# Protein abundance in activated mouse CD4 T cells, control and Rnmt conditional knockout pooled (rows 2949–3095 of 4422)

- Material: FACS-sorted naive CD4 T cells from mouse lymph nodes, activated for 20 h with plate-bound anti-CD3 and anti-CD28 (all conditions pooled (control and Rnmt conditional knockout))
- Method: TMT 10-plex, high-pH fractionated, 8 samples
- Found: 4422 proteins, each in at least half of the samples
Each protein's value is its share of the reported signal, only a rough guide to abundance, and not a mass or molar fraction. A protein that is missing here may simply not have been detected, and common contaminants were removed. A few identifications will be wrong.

{"gene": "Mipep", "protein_id": "A6H611", "name": "Mitochondrial intermediate peptidase", "amount (ppm)": 71}
{"gene": "Bltp3b", "protein_id": "A2RSJ4", "name": "Bridge-like lipid transfer protein family member 3B", "amount (ppm)": 71}
{"gene": "Nudcd3", "protein_id": "Q8R1N4", "name": "NudC domain-containing protein 3", "amount (ppm)": 71}
{"gene": "Szt2", "protein_id": "A2A9C3", "name": "KICSTOR complex protein SZT2", "amount (ppm)": 71}
{"gene": "Mcat", "protein_id": "Q8R3F5", "name": "Malonyl-CoA-acyl carrier protein transacylase, mitochondrial", "amount (ppm)": 71}
{"gene": "Prpf18", "protein_id": "Q8BM39", "name": "Pre-mRNA-splicing factor 18", "amount (ppm)": 71}
{"gene": "Haus1", "protein_id": "Q8BHX1", "name": "HAUS augmin-like complex subunit 1", "amount (ppm)": 71}
{"gene": "Nelfb", "protein_id": "Q8C4Y3", "name": "Negative elongation factor B", "amount (ppm)": 71}
{"gene": "Scamp2", "protein_id": "Q9ERN0", "name": "Secretory carrier-associated membrane protein 2", "amount (ppm)": 71}
{"gene": "Pcyt1a", "protein_id": "P49586", "name": "Choline-phosphate cytidylyltransferase A", "amount (ppm)": 71}
{"gene": "Pom121", "protein_id": "Q8K3Z9", "name": "Nuclear envelope pore membrane protein POM 121", "amount (ppm)": 71}
{"gene": "Mtmr12", "protein_id": "Q80TA6", "name": "Myotubularin-related protein 12", "amount (ppm)": 71}
{"gene": "Nfyc", "protein_id": "P70353", "name": "Nuclear transcription factor Y subunit gamma", "amount (ppm)": 70}
{"gene": "Rabac1", "protein_id": "Q9Z0S9", "name": "Prenylated Rab acceptor protein 1", "amount (ppm)": 70}
{"gene": "Dmap1", "protein_id": "Q9JI44", "name": "DNA methyltransferase 1-associated protein 1", "amount (ppm)": 70}
{"gene": "Ero1a", "protein_id": "Q8R180", "name": "ERO1-like protein alpha", "amount (ppm)": 70}
{"gene": "Zfyve19", "protein_id": "Q9DAZ9", "name": "Abscission/NoCut checkpoint regulator", "amount (ppm)": 70}
{"gene": "Scyl3", "protein_id": "Q9DBQ7", "name": "Protein-associating with the carboxyl-terminal domain of ezrin", "amount (ppm)": 70}
{"gene": "Gimap8", "protein_id": "Q75N62", "name": "GTPase IMAP family member 8", "amount (ppm)": 70}
{"gene": "Smg9", "protein_id": "Q9DB90", "name": "Nonsense-mediated mRNA decay factor SMG9", "amount (ppm)": 70}
{"gene": "Ak2", "protein_id": "Q9WTP6", "name": "Adenylate kinase 2, mitochondrial", "amount (ppm)": 70}
{"gene": "Tgtp1/Tgtp2", "protein_id": "Q62293", "name": "T-cell-specific guanine nucleotide triphosphate-binding protein 1", "amount (ppm)": 70}
{"gene": "Drap1", "protein_id": "Q9D6N5", "name": "Dr1-associated corepressor", "amount (ppm)": 70}
{"gene": "Nubp2", "protein_id": "Q9R061", "name": "Cytosolic Fe-S cluster assembly factor NUBP2", "amount (ppm)": 70}
{"gene": "Ints10", "protein_id": "Q8K2A7", "name": "Integrator complex subunit 10", "amount (ppm)": 70}
{"gene": "Paxip1", "protein_id": "Q6NZQ4", "name": "PAX-interacting protein 1", "amount (ppm)": 70}
{"gene": "Atl2", "protein_id": "Q6PA06", "name": "Atlastin-2", "amount (ppm)": 70}
{"gene": "P10404", "protein_id": "P10404", "name": "MLV-related proviral Env polyprotein", "amount (ppm)": 69}
{"gene": "Rchy1", "protein_id": "Q9CR50", "name": "RING finger and CHY zinc finger domain-containing protein 1", "amount (ppm)": 69}
{"gene": "Ppp2r5a", "protein_id": "Q6PD03", "name": "Serine/threonine-protein phosphatase 2A 56 kDa regulatory subunit alpha isoform", "amount (ppm)": 69}
{"gene": "Hdgf", "protein_id": "P51859", "name": "Hepatoma-derived growth factor", "amount (ppm)": 69}
{"gene": "Emc3", "protein_id": "Q99KI3", "name": "ER membrane protein complex subunit 3", "amount (ppm)": 69}
{"gene": "Rcn2", "protein_id": "Q8BP92", "name": "Reticulocalbin-2", "amount (ppm)": 69}
{"gene": "Slc35e1", "protein_id": "Q8CD26", "name": "Solute carrier family 35 member E1", "amount (ppm)": 69}
{"gene": "Smarcal1", "protein_id": "Q8BJL0", "name": "SWI/SNF-related matrix-associated actin-dependent regulator of chromatin subfamily A-like protein 1", "amount (ppm)": 69}
{"gene": "Slmap", "protein_id": "Q3URD3", "name": "Sarcolemmal membrane-associated protein", "amount (ppm)": 69}
{"gene": "Acat2", "protein_id": "Q8CAY6", "name": "Acetyl-CoA acetyltransferase, cytosolic", "amount (ppm)": 69}
{"gene": "Stn1", "protein_id": "Q8K2X3", "name": "CST complex subunit STN1", "amount (ppm)": 69}
{"gene": "Ethe1", "protein_id": "Q9DCM0", "name": "Persulfide dioxygenase ETHE1, mitochondrial", "amount (ppm)": 69}
{"gene": "Fry", "protein_id": "E9Q8I9", "name": "Protein furry homolog", "amount (ppm)": 69}
{"gene": "Kras", "protein_id": "P32883", "name": "GTPase KRas", "amount (ppm)": 69}
{"gene": "Cyp20a1", "protein_id": "Q8BKE6", "name": "Cytochrome P450 20A1", "amount (ppm)": 69}
{"gene": "Smad3/Smad2/Smad9/…", "protein_id": "Q8BUN5", "name": "Mothers against decapentaplegic homolog 3", "amount (ppm)": 69}
{"gene": "Ripk3", "protein_id": "Q9QZL0", "name": "Receptor-interacting serine/threonine-protein kinase 3", "amount (ppm)": 68}
{"gene": "Igf1r", "protein_id": "Q60751", "name": "Insulin-like growth factor 1 receptor", "amount (ppm)": 68}
{"gene": "Uprt", "protein_id": "B1AVZ0", "name": "Uracil phosphoribosyltransferase homolog", "amount (ppm)": 68}
{"gene": "Bid", "protein_id": "P70444", "name": "BH3-interacting domain death agonist", "amount (ppm)": 68}
{"gene": "Rmdn3", "protein_id": "Q3UJU9", "name": "Regulator of microtubule dynamics protein 3", "amount (ppm)": 68}
{"gene": "Nxn", "protein_id": "P97346", "name": "Nucleoredoxin", "amount (ppm)": 68}
{"gene": "Spast", "protein_id": "Q9QYY8", "name": "Spastin", "amount (ppm)": 68}
{"gene": "Bri3bp", "protein_id": "Q8BXV2", "name": "BRI3-binding protein", "amount (ppm)": 68}
{"gene": "Nedd1", "protein_id": "P33215", "name": "Protein NEDD1", "amount (ppm)": 68}
{"gene": "Bpgm", "protein_id": "P15327", "name": "Bisphosphoglycerate mutase", "amount (ppm)": 68}
{"gene": "Ddx28", "protein_id": "Q9CWT6", "name": "Probable ATP-dependent RNA helicase DDX28", "amount (ppm)": 68}
{"gene": "Tgfbr2", "protein_id": "Q62312", "name": "TGF-beta receptor type-2", "amount (ppm)": 68}
{"gene": "Aftph", "protein_id": "Q80WT5", "name": "Aftiphilin", "amount (ppm)": 68}
{"gene": "Stk26", "protein_id": "Q99JT2", "name": "Serine/threonine-protein kinase 26", "amount (ppm)": 68}
{"gene": "Akna", "protein_id": "Q80VW7", "name": "Microtubule organization protein AKNA", "amount (ppm)": 68}
{"gene": "Cog8", "protein_id": "Q9JJA2", "name": "Conserved oligomeric Golgi complex subunit 8", "amount (ppm)": 68}
{"gene": "Uqcrb", "protein_id": "Q9D855", "name": "Cytochrome b-c1 complex subunit 7", "amount (ppm)": 68}
{"gene": "Trappc9", "protein_id": "Q3U0M1", "name": "Trafficking protein particle complex subunit 9", "amount (ppm)": 68}
{"gene": "Erbin", "protein_id": "Q80TH2", "name": "Erbin", "amount (ppm)": 68}
{"gene": "H2-Ab1", "protein_id": "P14483", "name": "H-2 class II histocompatibility antigen, A beta chain", "amount (ppm)": 68}
{"gene": "Mrps31", "protein_id": "Q61733", "name": "Small ribosomal subunit protein mS31", "amount (ppm)": 68}
{"gene": "Stk39", "protein_id": "Q9Z1W9", "name": "STE20/SPS1-related proline-alanine-rich protein kinase", "amount (ppm)": 68}
{"gene": "Lsm14b", "protein_id": "Q8CGC4", "name": "Protein LSM14 homolog B", "amount (ppm)": 67}
{"gene": "Chmp4b", "protein_id": "Q9D8B3", "name": "Charged multivesicular body protein 4b", "amount (ppm)": 67}
{"gene": "Zfyve26", "protein_id": "Q5DU37", "name": "Zinc finger FYVE domain-containing protein 26", "amount (ppm)": 67}
{"gene": "Gorasp2", "protein_id": "Q99JX3", "name": "Golgi reassembly-stacking protein 2", "amount (ppm)": 67}
{"gene": "Atp1b3", "protein_id": "P97370", "name": "Sodium/potassium-transporting ATPase subunit beta-3", "amount (ppm)": 67}
{"gene": "Pdp1", "protein_id": "Q3UV70", "name": "[Pyruvate dehydrogenase [acetyl-transferring]]-phosphatase 1, mitochondrial", "amount (ppm)": 67}
{"gene": "Tubgcp3", "protein_id": "P58854", "name": "Gamma-tubulin complex component 3", "amount (ppm)": 67}
{"gene": "Gatd1", "protein_id": "Q8BFQ8", "name": "Glutamine amidotransferase-like class 1 domain-containing protein 1", "amount (ppm)": 67}
{"gene": "Chordc1", "protein_id": "Q9D1P4", "name": "Cysteine and histidine-rich domain-containing protein 1", "amount (ppm)": 67}
{"gene": "Mthfs", "protein_id": "Q9D110", "name": "5-formyltetrahydrofolate cyclo-ligase", "amount (ppm)": 67}
{"gene": "Tango2", "protein_id": "P54797", "name": "Transport and Golgi organization 2 homolog", "amount (ppm)": 67}
{"gene": "Tti1", "protein_id": "Q91V83", "name": "TELO2-interacting protein 1 homolog", "amount (ppm)": 67}
{"gene": "Dlgap5", "protein_id": "Q8K4R9", "name": "Disks large-associated protein 5", "amount (ppm)": 67}
{"gene": "Anapc4", "protein_id": "Q91W96", "name": "Anaphase-promoting complex subunit 4", "amount (ppm)": 67}
{"gene": "Tomm20", "protein_id": "Q9DCC8", "name": "Mitochondrial import receptor subunit TOM20 homolog", "amount (ppm)": 67}
{"gene": "Ldlrap1", "protein_id": "Q8C142", "name": "Low density lipoprotein receptor adapter protein 1", "amount (ppm)": 67}
{"gene": "Lpcat3", "protein_id": "Q91V01", "name": "Lysophospholipid acyltransferase 5", "amount (ppm)": 67}
{"gene": "Chm", "protein_id": "Q9QXG2", "name": "Rab proteins geranylgeranyltransferase component A 1", "amount (ppm)": 67}
{"gene": "Ifit3", "protein_id": "Q64345", "name": "Interferon-induced protein with tetratricopeptide repeats 3", "amount (ppm)": 67}
{"gene": "Mmut", "protein_id": "P16332", "name": "Methylmalonyl-CoA mutase, mitochondrial", "amount (ppm)": 67}
{"gene": "Smap1", "protein_id": "Q91VZ6", "name": "Stromal membrane-associated protein 1", "amount (ppm)": 67}
{"gene": "Notch1", "protein_id": "Q01705", "name": "Neurogenic locus notch homolog protein 1", "amount (ppm)": 67}
{"gene": "Pgls", "protein_id": "Q9CQ60", "name": "6-phosphogluconolactonase", "amount (ppm)": 67}
{"gene": "Flot2", "protein_id": "Q60634", "name": "Flotillin-2", "amount (ppm)": 67}
{"gene": "Clpx", "protein_id": "Q9JHS4", "name": "ATP-dependent clpX-like chaperone, mitochondrial", "amount (ppm)": 66}
{"gene": "Srfbp1", "protein_id": "Q9CZ91", "name": "Serum response factor-binding protein 1", "amount (ppm)": 66}
{"gene": "Irak1", "protein_id": "Q62406", "name": "Interleukin-1 receptor-associated kinase 1", "amount (ppm)": 66}
{"gene": "Ostf1", "protein_id": "Q62422", "name": "Osteoclast-stimulating factor 1", "amount (ppm)": 66}
{"gene": "Hars2", "protein_id": "Q99KK9", "name": "Histidine--tRNA ligase, mitochondrial", "amount (ppm)": 66}
{"gene": "Sdr39u1", "protein_id": "Q5M8N4", "name": "Epimerase family protein SDR39U1", "amount (ppm)": 66}
{"gene": "Adat1", "protein_id": "Q9JHI2", "name": "tRNA-specific adenosine deaminase 1", "amount (ppm)": 66}
{"gene": "Faah", "protein_id": "O08914", "name": "Fatty-acid amide hydrolase 1", "amount (ppm)": 66}
{"gene": "Steep1", "protein_id": "Q8VDP2", "name": "STING ER exit protein", "amount (ppm)": 66}
{"gene": "Mettl2", "protein_id": "Q8BMK1", "name": "tRNA N(3)-cytidine methyltransferase METTL2", "amount (ppm)": 66}
{"gene": "Psme4", "protein_id": "Q5SSW2", "name": "Proteasome activator complex subunit 4", "amount (ppm)": 66}
{"gene": "Plekha2", "protein_id": "Q9ERS5", "name": "Pleckstrin homology domain-containing family A member 2", "amount (ppm)": 66}
{"gene": "Cc2d1a", "protein_id": "Q8K1A6", "name": "Coiled-coil and C2 domain-containing protein 1A", "amount (ppm)": 66}
{"gene": "Haus5", "protein_id": "Q9D786", "name": "HAUS augmin-like complex subunit 5", "amount (ppm)": 66}
{"gene": "Synj1", "protein_id": "Q8CHC4", "name": "Synaptojanin-1", "amount (ppm)": 66}
{"gene": "Klc3", "protein_id": "Q91W40", "name": "Kinesin light chain 3", "amount (ppm)": 66}
{"gene": "Cd44", "protein_id": "P15379", "name": "CD44 antigen", "amount (ppm)": 66}
{"gene": "Cbr4", "protein_id": "Q91VT4", "name": "3-oxoacyl-[acyl-carrier-protein] reductase", "amount (ppm)": 66}
{"gene": "Ctnna1", "protein_id": "P26231", "name": "Catenin alpha-1", "amount (ppm)": 66}
{"gene": "Abcg1", "protein_id": "Q64343", "name": "ATP-binding cassette sub-family G member 1", "amount (ppm)": 66}
{"gene": "Ppp1r8", "protein_id": "Q8R3G1", "name": "Nuclear inhibitor of protein phosphatase 1", "amount (ppm)": 66}
{"gene": "Adarb1", "protein_id": "Q91ZS8", "name": "Double-stranded RNA-specific editase 1", "amount (ppm)": 66}
{"gene": "Atg2a", "protein_id": "Q6P4T0", "name": "Autophagy-related protein 2 homolog A", "amount (ppm)": 65}
{"gene": "Sigmar1", "protein_id": "O55242", "name": "Sigma non-opioid intracellular receptor 1", "amount (ppm)": 65}
{"gene": "Arl6ip4", "protein_id": "Q9JM93", "name": "ADP-ribosylation factor-like protein 6-interacting protein 4", "amount (ppm)": 65}
{"gene": "Gipc1", "protein_id": "Q9Z0G0", "name": "PDZ domain-containing protein GIPC1", "amount (ppm)": 65}
{"gene": "Tbck", "protein_id": "Q8BM85", "name": "TBC domain-containing protein kinase-like protein", "amount (ppm)": 65}
{"gene": "Ccnc", "protein_id": "Q62447", "name": "Cyclin-C", "amount (ppm)": 65}
{"gene": "Srp9", "protein_id": "P49962", "name": "Signal recognition particle 9 kDa protein", "amount (ppm)": 65}
{"gene": "Med26", "protein_id": "Q7TN02", "name": "Mediator of RNA polymerase II transcription subunit 26", "amount (ppm)": 65}
{"gene": "Map3k5", "protein_id": "O35099", "name": "Mitogen-activated protein kinase kinase kinase 5", "amount (ppm)": 65}
{"gene": "Lrrc8a", "protein_id": "Q80WG5", "name": "Volume-regulated anion channel subunit LRRC8A", "amount (ppm)": 65}
{"gene": "Ing3", "protein_id": "Q8VEK6", "name": "Inhibitor of growth protein 3", "amount (ppm)": 65}
{"gene": "Coq5", "protein_id": "Q9CXI0", "name": "2-methoxy-6-polyprenyl-1,4-benzoquinol methylase, mitochondrial", "amount (ppm)": 65}
{"gene": "Gtf2h2", "protein_id": "Q9JIB4", "name": "General transcription factor IIH subunit 2", "amount (ppm)": 65}
{"gene": "Hif1an", "protein_id": "Q8BLR9", "name": "Hypoxia-inducible factor 1-alpha inhibitor", "amount (ppm)": 65}
{"gene": "Ubr3", "protein_id": "Q5U430", "name": "E3 ubiquitin-protein ligase UBR3", "amount (ppm)": 64}
{"gene": "Nmral1", "protein_id": "Q8K2T1", "name": "NmrA-like family domain-containing protein 1", "amount (ppm)": 64}
{"gene": "Bcs1l", "protein_id": "Q9CZP5", "name": "Mitochondrial chaperone BCS1", "amount (ppm)": 64}
{"gene": "Mapk3", "protein_id": "Q63844", "name": "Mitogen-activated protein kinase 3", "amount (ppm)": 64}
{"gene": "Vapa", "protein_id": "Q9WV55", "name": "Vesicle-associated membrane protein-associated protein A", "amount (ppm)": 64}
{"gene": "Tsc1", "protein_id": "Q9EP53", "name": "Hamartin", "amount (ppm)": 64}
{"gene": "Bcl11b", "protein_id": "Q99PV8", "name": "B-cell lymphoma/leukemia 11B", "amount (ppm)": 64}
{"gene": "Syne1", "protein_id": "Q6ZWR6", "name": "Nesprin-1", "amount (ppm)": 64}
{"gene": "Per1", "protein_id": "O35973", "name": "Period circadian protein homolog 1", "amount (ppm)": 64}
{"gene": "Jund/Jun", "protein_id": "P15066", "name": "Transcription factor JunD", "amount (ppm)": 64}
{"gene": "Pigt", "protein_id": "Q8BXQ2", "name": "GPI-anchor transamidase component PIGT", "amount (ppm)": 64}
{"gene": "Ppie", "protein_id": "Q9QZH3", "name": "Peptidyl-prolyl cis-trans isomerase E", "amount (ppm)": 64}
{"gene": "Dsp", "protein_id": "E9Q557", "name": "Desmoplakin", "amount (ppm)": 64}
{"gene": "Cdt1", "protein_id": "Q8R4E9", "name": "DNA replication factor Cdt1", "amount (ppm)": 64}
{"gene": "Ess2", "protein_id": "O70279", "name": "Splicing factor ESS-2 homolog", "amount (ppm)": 64}
{"gene": "Anapc1", "protein_id": "P53995", "name": "Anaphase-promoting complex subunit 1", "amount (ppm)": 64}
{"gene": "Slc19a1", "protein_id": "P41438", "name": "Reduced folate transporter", "amount (ppm)": 64}
{"gene": "Bcor", "protein_id": "Q8CGN4", "name": "BCL-6 corepressor", "amount (ppm)": 64}
{"gene": "Vps33a", "protein_id": "Q9D2N9", "name": "Vacuolar protein sorting-associated protein 33A", "amount (ppm)": 64}
{"gene": "Dpp8", "protein_id": "Q80YA7", "name": "Dipeptidyl peptidase 8", "amount (ppm)": 64}
{"gene": "Mfn1", "protein_id": "Q811U4", "name": "Mitofusin-1", "amount (ppm)": 64}
{"gene": "Bcl2l13", "protein_id": "P59017", "name": "Bcl-2-like protein 13", "amount (ppm)": 64}